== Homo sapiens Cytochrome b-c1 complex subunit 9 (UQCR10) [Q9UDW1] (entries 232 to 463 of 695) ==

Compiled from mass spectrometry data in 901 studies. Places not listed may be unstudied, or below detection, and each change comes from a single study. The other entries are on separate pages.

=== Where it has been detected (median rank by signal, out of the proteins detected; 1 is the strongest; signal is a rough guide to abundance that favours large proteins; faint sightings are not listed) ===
- SeAx cells [#1500 of 3500 (1 study)]
- peripheral blood leukemia cells [#1900 of 5600 (3 studies, 1600 to 2000)]
- muscle-tendon tissue [#1400 of 3000 (1 study)]
- SW480 cells [#2300 of 8200 (4 studies, 1700 to 4400)]
- NB1 cells [#2300 of 8300 (2 studies, 710 to 3800)]
- HEK293 Flp-In cells [#2300 of 8400 (1 study)]
- iPSC-derived macrophages [#1700 of 4500 (4 studies, 700 to 2600)]
- HEK293T cells (Homo sapiens with Severe acute respiratory syndrome coronavirus 2) [#1800 of 5200 (1 study)]
- craniopharyngioma [#1500 of 3600 (1 study)]
- KG-1 cells [#2000 of 6000 (1 study)]
- pancreatic β-like cell spheroids [#1200 of 2400 (1 study)]
- middle temporal gyrus [#1400 of 3200 (1 study)]
- MM1 cells [#1900 of 5600 (4 studies, 1600 to 2700)]
- OCI-AML3 cells [#1800 of 5100 (2 studies, 640 to 3000)]
- HFE cells [#1000 of 1700 (1 study)]
- HUVEC [#2100 of 6500 (5 studies, 280 to 4000)]
- SK-MEL-147 cells [#2300 of 8000 (1 study)]
- DAOY cells [#2000 of 5900 (2 studies, 1700 to 2200)]
- LPS141 cells [#2100 of 6600 (1 study)]
- THP-1 macrophages [#1800 of 4900 (5 studies, 490 to 2000)]
- induced pluripotent stem cells [#2300 of 7900 (12 studies, middle half 1600 to 3700)]
- colon submucosa/wall [#1400 of 3000 (1 study)]
- hematopoietic stem cells [#1500 of 3500 (1 study)]
- A549 cells [#2100 of 6400 (23 studies, middle half 1300 to 3000)]
- lung microvascular endothelial cells [#1800 of 4600 (1 study)]
- SK-MEL-2 cells [#2100 of 6600 (1 study)]
- podocytes [#1400 of 2900 (1 study)]
- SupT1 cells [#1300 of 2300 (1 study)]
- HPNE cells [#1800 of 4900 (1 study)]
- patient-derived glioblastoma cells [#1700 of 4100 (1 study)]
- iPSC-derived myoblasts [#2000 of 5700 (1 study)]
- HCT-15 cells [#2000 of 5900 (2 studies, 940 to 3100)]
- ovary [#1600 of 3600 (2 studies, 1100 to 2100)]
- UM-UC-3 cells [#1700 of 4100 (2 studies, 1400 to 2100)]
- BLM cells [#2300 of 7700 (1 study)]
- H4 neuroglioma cells [#1600 of 3500 (1 study)]
- pancreatic tumor [#2400 of 8200 (2 studies, 2300 to 2600)]
- colon mucosa [#1800 of 4200 (3 studies, 820 to 2100)]
- liver spheroids [#1600 of 3700 (2 studies, 930 to 2400)]
- skin fibroblasts [#1800 of 4500 (4 studies, 1300 to 2300)]
- medulla oblongata [#1500 of 2900 (1 study)]
- OVCAR-8 cells [#2100 of 6000 (3 studies, 450 to 3300)]
- ML-2 cells [#2100 of 5800 (1 study)]
- N/TERT-1 keratinocytes [#2300 of 6900 (1 study)]
- Panc 10.05 cells [#2000 of 5500 (1 study)]
- OCI-AML5 cells [#2100 of 5900 (1 study)]
- ReN-derived astrocytes [#1300 of 2300 (1 study)]
- MKN cells [#1300 of 2200 (1 study)]
- T24 cells [#2200 of 6400 (2 studies, 1600 to 2800)]
- esophagus [#2100 of 5900 (2 studies, 1500 to 2800)]
- adrenal gland [#2200 of 6300 (3 studies, 2100 to 4400)]
- anus [#1400 of 2600 (1 study)]
- bronchial epithelial cells [#1900 of 4600 (2 studies, 1400 to 2400)]
- blood platelets [#1600 of 3000 (2 studies, 930 to 2200)]
- C-28/I2 cells [#1700 of 3800 (1 study)]
- vertebra bone marrow [#2100 of 5400 (1 study)]
- A375 cells [#2200 of 5900 (12 studies, middle half 1500 to 2400)]
- adrenal medulla [#1400 of 2400 (1 study)]
- NT2-D1 cells [#2000 of 4800 (1 study)]
- THP-1 cells (Homo sapiens with Mycobacterium marinum) [#1600 of 3100 (1 study)]
- coronary artery endothelial cells [#2000 of 4800 (1 study)]
- EOL-1 cells [#2200 of 5900 (1 study)]
- KM12L4a cells [#2100 of 5600 (1 study)]
- WM239A cells [#2400 of 7200 (1 study)]
- brown adipocytes [#1600 of 3100 (1 study)]
- stem cell-derived cardiomyocyte aggregates [#1800 of 4000 (1 study)]
- HEL92.1.7 cells [#2200 of 5800 (1 study)]
- T cells [#1900 of 4400 (3 studies, 1700 to 2900)]
- 1411H cells [#1300 of 2100 (1 study)]
- THP-1 cells [#2300 of 6000 (9 studies, middle half 1700 to 2700)]
- LS1034 cells [#2600 of 7900 (1 study)]
- ME-1 cells [#2200 of 5800 (1 study)]
- HFF-1 cells [#2400 of 6500 (2 studies, 2300 to 2400)]
- glioblastoma cells [#2100 of 5000 (6 studies, 1300 to 4000)]
- left atrial appendage [#1400 of 2200 (1 study)]
- H4 cells [#2100 of 5100 (1 study)]
- AsPC-1 cells [#2000 of 4600 (2 studies, 1500 to 2500)]
- bronchial epithelial cells (Homo sapiens with Severe acute respiratory syndrome-related coronavirus) [#2200 of 5400 (1 study)]
- BT-549 cells [#2100 of 5200 (2 studies, 1800 to 2500)]
- U251 cells [#2200 of 5400 (3 studies, 1400 to 3100)]
- iPSC-derived midbrain progenitor cells [#2400 of 6700 (1 study)]
- CD34+ bone marrow cells [#1900 of 4100 (1 study)]
- hepatocyte-like cells [#1700 of 3300 (1 study)]
- HEK293T cells [#2200 of 5600 (24 studies, middle half 1400 to 3000)]
- A549 cells (Homo sapiens with Severe acute respiratory syndrome coronavirus 2) [#1900 of 4100 (4 studies, 1000 to 3000)]
- OCI-AML2 cells [#2300 of 6100 (1 study)]
- brain organoids (Homo sapiens with Oropouche virus) [#2200 of 5200 (1 study)]
- MelJuSo cells [#2100 of 5000 (2 studies, 2000 to 2300)]
- iPSC-derived astrocytes [#2500 of 6800 (4 studies, 1000 to 4700)]
- OMM2.3 cells [#1700 of 3300 (1 study)]
- SIG-M5 cells [#2300 of 5800 (1 study)]
- bronchial epithelial cells (Homo sapiens with Severe acute respiratory syndrome coronavirus 2) [#2200 of 5400 (1 study)]
- oocytes [#1300 of 1900 (1 study)]
- RPE1 cells [#2100 of 4600 (3 studies, 1400 to 2700)]
- peripheral blood leukocytes [#2000 of 4100 (1 study)]
- Caki-2 cells [#1800 of 3300 (1 study)]
- prostate [#2100 of 4700 (2 studies, 1600 to 2700)]
- neural stem cells [#2800 of 8400 (2 studies, 2400 to 3300)]
- tonsil [#1500 of 2200 (1 study)]
- cerebral organoids [#2600 of 6800 (3 studies, 2300 to 2700)]
- cardiac fibroblasts [#1800 of 3200 (2 studies, 1700 to 1800)]
- SW1990 cells [#2600 of 7000 (1 study)]
- circulating osteoprogenitor cells [#1700 of 2900 (1 study)]
- SKM-1 cells [#2400 of 6000 (1 study)]
- MDA-MB-231 cells [#2200 of 4800 (22 studies, middle half 1400 to 2400)]
- UMRC-2 cells [#1600 of 2400 (1 study)]
- SD-1 cells [#2400 of 5700 (1 study)]
- Huh7 cells (Homo sapiens with Severe acute respiratory syndrome coronavirus 2) [#2400 of 5900 (2 studies, 2000 to 2800)]
- premotor cortex [#1900 of 3700 (1 study)]
- DU145 cells [#2500 of 6200 (2 studies, 1000 to 4000)]
- brain microvascular endothelial cells [#2300 of 5100 (4 studies, 2200 to 4000)]
- DKFZ-BT66 cells [#2400 of 5700 (1 study)]
- colon organoids [#2400 of 5400 (2 studies, 1800 to 2900)]
- RKO cells [#2500 of 5900 (5 studies, 1500 to 4100)]
- induced regulatory T cells [#1900 of 3500 (1 study)]
- glioblastoma stem cells [#1800 of 2900 (2 studies, 1600 to 1900)]
- Ewing sarcoma cells [#2800 of 7300 (1 study)]
- PLB-985 cells [#2500 of 5900 (1 study)]
- 3D bone model [#1900 of 3300 (1 study)]
- valve interstitial cells [#2900 of 7600 (1 study)]
- SUIT-2 cells [#1600 of 2500 (1 study)]
- MKL-1 cells (Homo sapiens with Merkel cell polyomavirus) [#2100 of 3900 (1 study)]
- KYSE-270 cells [#3000 of 8300 (1 study)]
- enteroids [#2600 of 6300 (1 study)]
- RS4;11 cells [#2500 of 5800 (1 study)]
- iPSC-derived retinal pigment epithelium [#2900 of 7600 (1 study)]
- Huh7 cells (Homo sapiens with MERS coronavirus) [#2800 of 6900 (1 study)]
- HSMM-C3 cells [#2200 of 4100 (1 study)]
- cortical plate [#1700 of 2600 (1 study)]
- low-density neutrophils [#1900 of 3200 (1 study)]
- occipital artery [#2200 of 4200 (1 study)]
- pancreatic duct-like organoids [#2400 of 5200 (2 studies, 1700 to 3200)]
- GP2d cells [#2700 of 6200 (1 study)]
- monocyte-derived macrophages [#2600 of 5800 (5 studies, 1300 to 4100)]
- blood neutrophils [#2100 of 3900 (6 studies, 720 to 2900)]
- ACHN cells [#2000 of 3400 (1 study)]
- monocytes [#1900 of 3000 (3 studies, 1700 to 2200)]
- keratinocytes [#2300 of 4500 (2 studies, 1300 to 3400)]
- Mono-Mac-6 cells [#2700 of 6000 (1 study)]
- exocrine pancreas parenchyma [#2700 of 5900 (1 study)]
- regulatory T cells [#1900 of 3100 (1 study)]
- HBEC3-KT cells [#2400 of 4600 (1 study)]
- high-grade glioma [#2400 of 4600 (1 study)]
- astrocytes (Homo sapiens with Human immunodeficiency virus 1 with Severe acute respiratory syndrome coronavirus 2) [#2600 of 5600 (1 study)]
- CD4+CCR6+ T cells [#2500 of 5000 (1 study)]
- PL-21 cells [#2700 of 5700 (1 study)]
- LM3 cells [#2600 of 5300 (1 study)]
- hippocampus [#2300 of 4200 (3 studies, 1300 to 2800)]
- blood [#2100 of 3400 (1 study)]
- platelets [#2100 of 3600 (2 studies)]
- MCF7-TR cells [#2000 of 3100 (1 study)]
- melanoma [#2500 of 4800 (1 study)]
- BT-20 cells [#2800 of 6000 (2 studies, 860 to 4700)]
- HFF-1 cells (Homo sapiens with Monkeypox virus) [#2000 of 3000 (1 study)]
- tumor-associated macrophages [#2400 of 4700 (2 studies, 1500 to 3400)]
- WaGa cells (Homo sapiens with Merkel cell polyomavirus) [#2300 of 4200 (1 study)]
- hippocampal graft (Homo sapiens with Mus musculus) [#3100 of 7600 (1 study)]
- activated CD4+ T cells [#2100 of 3400 (1 study)]
- CD3+ T cells [#2000 of 3100 (1 study)]
- trophectoderm stem cells [#2000 of 3000 (1 study)]
- olfactory mucosa [#2100 of 3300 (1 study)]
- iris [#1900 of 2800 (1 study)]
- Caki-1 cells [#2100 of 3400 (1 study)]
- ABC-1 cells [#2100 of 3300 (1 study)]
- pluripotent stem cells [#2800 of 5600 (1 study)]
- Kasumi-1 cells [#2700 of 5200 (2 studies, 2200 to 3100)]
- urothelial tumoroids [#2300 of 3800 (1 study)]
- adipose-derived stem cells [#2100 of 3100 (1 study)]
- astrocytes [#2600 of 4800 (2 studies, 2300 to 2800)]
- urothelial tumor cells [#2300 of 3700 (1 study)]
- astrocytes (Homo sapiens with Severe acute respiratory syndrome coronavirus 2) [#2800 of 5600 (1 study)]
- CD4+ CAR-T cells [#2700 of 5100 (1 study)]
- cholangiocytes [#3300 of 7500 (1 study)]
- pericytes (Homo sapiens with Human immunodeficiency virus 1 with Severe acute respiratory syndrome coronavirus 2) [#3000 of 6500 (1 study)]
- KG-1a cells [#2900 of 6000 (1 study)]
- SU.86.86 cells [#3400 of 7900 (1 study)]
- KGN cells [#2400 of 4100 (3 studies, 1700 to 2700)]
- A549 cells (Homo sapiens with Influenza A virus) [#3500 of 8600 (3 studies, 1200 to 4100)]
- naive T cells [#2800 of 5400 (1 study)]
- retinal pigment epithelium [#3200 of 7100 (1 study)]
- A673 cells [#2900 of 5900 (2 studies, 2800 to 3100)]
- pericytes (Homo sapiens with Severe acute respiratory syndrome coronavirus 2) [#3100 of 6500 (1 study)]
- PNT1A cells [#2800 of 5300 (1 study)]
- pericytes [#3100 of 6500 (1 study)]
- colon goblet cells [#3200 of 6800 (1 study)]
- temporal artery [#2500 of 4200 (1 study)]
- Ewing sarcoma xenograft tumors (Homo sapiens with Mus musculus) [#2900 of 5600 (1 study)]
- MM6 cells [#3000 of 5900 (1 study)]
- memory T cells [#2900 of 5500 (1 study)]
- SW620 cells [#3300 of 7200 (2 studies, 2000 to 4600)]
- coronary artery smooth muscle cells [#2300 of 3600 (2 studies, 2100 to 2600)]
- ALL-SIL cells [#2200 of 3300 (1 study)]
- Jurkat cells [#3200 of 6500 (10 studies, middle half 2600 to 3500)]
- EGI-1 cells [#3000 of 5800 (1 study)]
- umbilical vein endothelial cells [#3000 of 5900 (3 studies, 2100 to 3500)]
- UPMM3 cells [#2300 of 3200 (1 study)]
- A549 cells (Homo sapiens with Human adenovirus C serotype 5) [#3000 of 5600 (1 study)]
- U937 cells [#3100 of 6100 (4 studies, 2300 to 5100)]
- Huh7 cells (Homo sapiens with SARS coronavirus) [#3200 of 6500 (1 study)]
- Ishikawa cells [#3300 of 6800 (1 study)]
- telencephalic organoids [#3100 of 5900 (1 study)]
- HFF-1 cells (Homo sapiens with Human betaherpesvirus 5) [#2900 of 5100 (1 study)]
- Hep3B2.1-7 cells [#3300 of 6600 (1 study)]
- UT-7 cells [#3100 of 5900 (1 study)]
- A-498 cells [#3000 of 5300 (2 studies, 1800 to 4200)]
- cardiac endothelial cells [#3800 of 8400 (1 study)]
- JeKo-1 cells [#3100 of 5500 (1 study)]
- peripheral blood mononuclear cells [#3300 of 6300 (3 studies, 920 to 3800)]
- Flp-In 293 cells [#3600 of 7700 (1 study)]
- blood outgrowth endothelial cells [#3800 of 8300 (1 study)]
- HPAC cells [#3300 of 6100 (1 study)]
- cortical organoids [#3100 of 5400 (2 studies)]
- SK-MEL-28 cells [#3500 of 7000 (2 studies, 1100 to 6000)]
- aortic endothelial cells [#3900 of 8600 (1 study)]
- vertebra [#3200 of 5700 (1 study)]
- kidney endothelial cells [#3900 of 8500 (1 study)]
- brain endothelial cells [#3900 of 8500 (1 study)]
- AGS cells [#3100 of 5300 (3 studies, 2000 to 3400)]
- Panc-1 cells [#3600 of 6800 (4 studies, 1100 to 4900)]
- pancreatic cancer cells [#3400 of 6300 (3 studies, 1100 to 4400)]
- intermediate monocytes [#2800 of 4100 (1 study)]
- LS174T cells [#3400 of 6000 (1 study)]
- skull [#3100 of 5100 (1 study)]
- HMC3 cells [#3900 of 8100 (2 studies, 2600 to 5300)]
- hTERT RPE-1 cells [#3900 of 7800 (2 studies, 3100 to 4700)]
- Caco-2 cells [#3100 of 4900 (4 studies, 1200 to 3400)]
- NB4 cells [#3400 of 6000 (1 study)]
- HUVEC-CS cells [#3400 of 5900 (1 study)]
- liver endothelial cells [#4100 of 8400 (1 study)]
- embryoid bodies [#4400 of 9500 (1 study)]
- DKFZ-BT40 cells [#3400 of 5600 (1 study)]
- AML blasts [#3400 of 5800 (2 studies, 2600 to 4300)]